Title: Mus musculus Pycr3 (Pyrroline-5-carboxylate reductase 3) (entries 1 to 194 of 388)

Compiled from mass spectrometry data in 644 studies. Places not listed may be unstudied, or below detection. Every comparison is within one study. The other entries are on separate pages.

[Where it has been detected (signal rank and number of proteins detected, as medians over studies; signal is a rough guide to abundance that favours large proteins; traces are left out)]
late 2-cell embryo — no. 230 of 5200 (2 studies, 150 to 320)
late 1-cell embryo — no. 240 of 5200 (2 studies, 160 to 310)
MII oocytes — no. 290 of 5200 (3 studies, 210 to 380)
oocytes and preimplantation embryos — no. 220 of 2600 (1 study)
full-grown oocytes — no. 300 of 3200 (2 studies, 270 to 320)
lung adenocarcinoma cells — no. 500 of 5500 (1 study)
1-cell embryo — no. 340 of 2000 (2 studies)
4-cell embryo — no. 330 of 1700 (4 studies, 170 to 470)
2-cell embryo — no. 360 of 1800 (2 studies, 310 to 420)
8-cell embryo — no. 380 of 1900 (4 studies, 180 to 570)
mini-oocytes — no. 680 of 6000 (1 study)
germinal vesicle oocytes — no. 550 of 3800 (2 studies, 300 to 800)
intestinal crypts — no. 600 of 4100 (1 study)
C2C12 cells — no. 760 of 6100 (2 studies, 500 to 1000)
metaphase II oocytes — no. 410 of 1600 (1 study)
pancreatic cancer organoids — no. 730 of 5100 (1 study)
small intestine — no. 880 of 6900 (1 study)
blood progenitor cells — no. 1000 of 8300 (1 study)
Paneth cells (Mus musculus with Salmonella enterica) — no. 760 of 4600 (1 study)
oocytes — no. 510 of 2000 (7 studies, 110 to 3400)
BMA3.1A7 cells — no. 850 of 5500 (1 study)
Hepa 1-6 cells — no. 1000 of 7800 (1 study)
primary neurons — no. 1100 of 9200 (1 study)
IMG microglial cells — no. 1000 of 7700 (2 studies, 860 to 1200)
embryo — no. 870 of 5400 (2 studies, 380 to 1400)
morula — no. 610 of 2400 (4 studies, 210 to 740)
pancreas — no. 1100 of 7400 (2 studies)
Neuro-2a cells — no. 910 of 5200 (4 studies, 310 to 1900)
retina — no. 840 of 4500 (12 studies, middle half 800 to 960)
NCU10K cells — no. 760 of 3600 (1 study)
ovary — no. 1100 of 6900 (2 studies, 1000 to 1100)
Paneth cells — no. 870 of 4600 (1 study)
pancreatic beta cells — no. 670 of 2700 (2 studies, 280 to 1100)
jejunum — no. 1000 of 5400 (3 studies, 600 to 1000)
bone marrow inflammatory monocytes — no. 1100 of 6700 (1 study)
stomach — no. 1200 of 7700 (3 studies, 970 to 3400)
cone photoreceptors — no. 470 of 1100 (1 study)
pancreatic epithelial cells — no. 1000 of 5400 (1 study)
splenic red pulp macrophages — no. 1200 of 6400 (1 study)
cecum — no. 950 of 4200 (1 study)
hypothalamus — no. 1100 of 6000 (7 studies, 470 to 2900)
adipose tissue — no. 1200 of 6500 (1 study)
olfactory bulb — no. 890 of 3600 (3 studies, 690 to 1500)
mIMCD-3 cells — no. 1000 of 5100 (2 studies, 850 to 1200)
colon crypt stem cells — no. 590 of 1600 (1 study)
neuroblastoma tumor — no. 1300 of 8200 (2 studies, 720 to 2000)
distal colon — no. 1200 of 6000 (1 study)
colonic mucus — no. 580 of 1500 (1 study)
brainstem — no. 1100 of 5000 (2 studies, 1000 to 1100)
immortalized bone marrow-derived macrophages — no. 1000 of 4400 (5 studies, 730 to 1400)
hematopoietic progenitor cells — no. 1200 of 6600 (1 study)
MutuDC cells — no. 1200 of 6400 (1 study)
frontal cortex — no. 1100 of 5400 (2 studies, 670 to 1600)
blastocyst — no. 1000 of 4200 (5 studies, 560 to 1800)
peritoneal macrophages — no. 1300 of 6800 (1 study)
MPC3 cells — no. 780 of 2500 (1 study)
pancreatic cancer cells — no. 1300 of 7100 (1 study)
embryonic cerebral cortex — no. 1200 of 6200 (2 studies, 1000 to 1500)
intestine — no. 1200 of 6000 (4 studies, 480 to 1700)
head — no. 1200 of 5800 (1 study)
bEnd.3 cells — no. 1200 of 5300 (2 studies, 1100 to 1200)
cochlea — no. 580 of 1300 (1 study)
colon absorptive progenitor cells — no. 660 of 1600 (1 study)
preCFU-E bone marrow progenitors — no. 1100 of 4400 (1 study)
LM3 cells — no. 1300 of 5800 (1 study)
activated B cells — no. 1500 of 7800 (2 studies, 1100 to 1800)
anterior presomitic mesoderm — no. 1500 of 7500 (1 study)
CLU177 cells — no. 1100 of 4100 (1 study)
epididymal white adipose tissue — no. 1200 of 5300 (4 studies, 840 to 2200)
midbrain — no. 1200 of 5100 (1 study)
neural retina — no. 1400 of 6200 (2 studies, 940 to 1800)
ileum — no. 1300 of 6100 (1 study)
leukemia stem cells — no. 1400 of 6100 (2 studies, 790 to 1900)
posterior presomitic mesoderm — no. 1500 of 7400 (1 study)
subcutaneous adipose tissue — no. 1400 of 6200 (2 studies, 980 to 1800)
RIL-175 cells — no. 770 of 1900 (1 study)
cultured microglia — no. 1500 of 7000 (1 study)
BV-2 cells — no. 1400 of 6000 (5 studies, 870 to 1500)
reticulocytes — no. 800 of 2000 (1 study)
kidney — no. 1300 of 5500 (22 studies, middle half 1100 to 1700)
proximal colon — no. 1400 of 5900 (1 study)
Hoxb8 progenitor cells — no. 1200 of 4800 (1 study)
visceral adipose tissue — no. 1400 of 6300 (2 studies, 860 to 2000)
somites — no. 1600 of 7500 (1 study)
small cell lung cancer cells — no. 1400 of 5700 (1 study)
CD8+ T cells — no. 1500 of 6600 (13 studies, middle half 1400 to 2200)
brown adipose tissue — no. 1200 of 4700 (8 studies, middle half 1200 to 1500)
cancer-associated fibroblasts — no. 1400 of 5500 (1 study)
J774A.1 cells — no. 1400 of 5900 (1 study)
colon enterocytes — no. 730 of 1500 (1 study)
dentate gyrus granule cell layer — no. 1200 of 3700 (1 study)
prostate — no. 1000 of 3100 (2 studies, 1000 to 1100)
MEF cells — no. 1400 of 5100 (1 study)
immortalized macrophages — no. 1100 of 3400 (2 studies, 610 to 1600)
liver — no. 1300 of 4900 (82 studies, middle half 1100 to 1700)
glomeruli — no. 1900 of 9700 (1 study)
MIN6 cells — no. 1500 of 5600 (2 studies, 970 to 1900)
colon secretory progenitor cells — no. 660 of 1100 (1 study)
Th2 cells — no. 1600 of 7100 (1 study)
lens — no. 1100 of 3100 (2 studies, 860 to 1300)
Pfa1 cells — no. 1300 of 4100 (1 study)
colon — no. 1200 of 3400 (11 studies, middle half 960 to 1600)
neural stem cells — no. 1300 of 4000 (3 studies, 890 to 1400)
Ba/F3 cells — no. 1400 of 4900 (3 studies, 1300 to 1800)
RAW264.7 cells — no. 1500 of 5100 (4 studies, 1200 to 1600)
embryo head — no. 1800 of 7400 (1 study)
spleen — no. 1700 of 7000 (10 studies, middle half 1600 to 2200)
saliva — no. 1100 of 2700 (1 study)
submandibular gland — no. 1300 of 3900 (1 study)
embryonic fibroblasts — no. 1500 of 5300 (24 studies, middle half 1100 to 2000)
intestinal epithelial cells — no. 1800 of 7300 (1 study)
AML12 cells — no. 1400 of 4100 (3 studies, 1200 to 1800)
intestinal organoids — no. 1400 of 4600 (3 studies, 920 to 1800)
lacrimal gland — no. 820 of 1500 (1 study)
CD4+ T cells — no. 1800 of 7100 (7 studies, 1300 to 2500)
thymus — no. 1900 of 7800 (3 studies, 1700 to 2300)
muscle stem cells — no. 1700 of 5900 (2 studies, 960 to 2400)
natural killer cells — no. 1500 of 4600 (2 studies, 1200 to 1700)
preMegE bone marrow progenitors — no. 1400 of 4200 (1 study)
peritoneal mast cells — no. 1500 of 4700 (1 study)
microglia — no. 1800 of 6300 (7 studies, 1200 to 2900)
lens fiber cells — no. 1100 of 2300 (1 study)
small intestine epithelium — no. 1400 of 4200 (2 studies, 1300 to 1600)
peripheral nerve — no. 1200 of 2900 (1 study)
tendon — no. 1300 of 3600 (1 study)
cerebellum — no. 1700 of 5500 (9 studies, middle half 1200 to 1800)
cortical cultures (Mus musculus with Human alphaherpesvirus 1) — no. 1400 of 4100 (1 study)
kidney tubules — no. 1800 of 6100 (2 studies, 1700 to 1800)
thoracic aorta — no. 2000 of 7900 (1 study)
bone marrow-derived macrophages — no. 1800 of 6200 (8 studies, middle half 1600 to 2600)
sublingual gland — no. 1400 of 3900 (1 study)
spermatocytes — no. 1900 of 7000 (1 study)
iKras PDAC cells — no. 1600 of 5100 (1 study)
primary hepatocytes — no. 1600 of 4900 (2 studies, 1500 to 1700)
cortical neurons — no. 1800 of 5800 (6 studies, 980 to 2600)
astrocytes — no. 1900 of 6800 (2 studies, 1400 to 2400)
AML cells — no. 1800 of 5600 (1 study)
alveolar type 2 cells — no. 1400 of 3700 (1 study)
pancreatic islets — no. 1800 of 5900 (5 studies, 1000 to 3200)
CGR8 cells — no. 1800 of 6000 (1 study)
LLC cells — no. 1700 of 5500 (1 study)
kidney cortex — no. 1000 of 1800 (1 study)
neocortex — no. 1700 of 5100 (1 study)
RAW264.7 cells (Mus musculus with Streptococcus suis) — no. 1300 of 2800 (1 study)
subcutaneous white adipose tissue — no. 1900 of 6100 (3 studies, 1300 to 2300)
cerebral cortex — no. 1700 of 5000 (13 studies, middle half 1600 to 2300)
nucleus pulposus — no. 1600 of 4300 (1 study)
retinal progenitor cells — no. 1700 of 4700 (1 study)
CT26 cells — no. 1100 of 2100 (1 study)
fibroblasts — no. 1900 of 6400 (2 studies, 930 to 2900)
Pfa1 embryonic fibroblasts — no. 1300 of 2800 (1 study)
NIH-3T3 cells — no. 1700 of 4900 (7 studies, 830 to 2300)
spinal cord stem cell cultures — no. 1700 of 4900 (1 study)
T cells — no. 1900 of 6100 (3 studies, 1100 to 3400)
marginal zone B cells — no. 1700 of 4900 (1 study)
splenic marginal zone B cells — no. 1700 of 4900 (1 study)
3T3-L1 adipocytes — no. 1300 of 3000 (1 study)
brain — no. 1800 of 5300 (40 studies, middle half 1400 to 2300)
colon (Mus musculus with Citrobacter rodentium) — no. 1700 of 4700 (1 study)
thalamus — no. 2300 of 8800 (1 study)
spleen T cells — no. 1400 of 3300 (1 study)
glomerulus — no. 1800 of 5100 (4 studies, 970 to 2500)
cortical cultures — no. 1600 of 4200 (1 study)
neural progenitor cells — no. 1700 of 4600 (2 studies, 1100 to 2300)
dentate gyrus — no. 1500 of 3800 (2 studies, 1500 to 1600)
lung tumor — no. 1800 of 5000 (2 studies, 1300 to 2200)
brain endothelial cells — no. 1900 of 5500 (3 studies, 1400 to 2500)
mammary tumor cells — no. 1300 of 2800 (2 studies, 1300 to 1400)
bone marrow — no. 2000 of 6200 (3 studies, 1200 to 2300)
nucleus accumbens — no. 1900 of 5400 (1 study)
B16-F10 cells — no. 2200 of 7400 (1 study)
Hoxb8-FL cells — no. 1300 of 2600 (1 study)
cytotoxic T cells — no. 2100 of 6600 (5 studies, 1600 to 2300)
spermatogonia — no. 2000 of 5900 (2 studies)
reprogrammed hepatocytes — no. 1600 of 3800 (1 study)
γδT17 cells — no. 2000 of 6100 (1 study)
prefrontal cortex — no. 2100 of 6200 (3 studies, 2000 to 2500)
podocytes — no. 2000 of 5500 (2 studies, 1700 to 2200)
preosteoclasts — no. 2000 of 5600 (1 study)
liver sinusoidal endothelial cells — no. 2100 of 6500 (1 study)
aorta — no. 1800 of 4400 (3 studies, 1400 to 2100)
lung — no. 2100 of 6300 (11 studies, middle half 1500 to 2700)
hippocampal neurons — no. 2300 of 7300 (2 studies, 1800 to 2800)
spleen B cells — no. 2000 of 5900 (2 studies, 2000 to 2100)
lung tumor-derived cells — no. 1100 of 1800 (1 study)
cortical thymic epithelial cells — no. 1500 of 2900 (1 study)
B16 cells — no. 2000 of 5600 (1 study)
striatum — no. 2100 of 5700 (7 studies, 620 to 3900)
corpus callosum — no. 2000 of 5100 (2 studies, 1800 to 2100)
lung neutrophils — no. 1700 of 4000 (2 studies, 1600 to 1900)
cardiac outflow tract — no. 2200 of 6200 (1 study)
C2C12 myoblasts — no. 1100 of 1700 (1 study)
hepatocytes — no. 2200 of 6600 (3 studies, 2000 to 2600)
hippocampus — no. 1800 of 4500 (35 studies, middle half 1500 to 2300)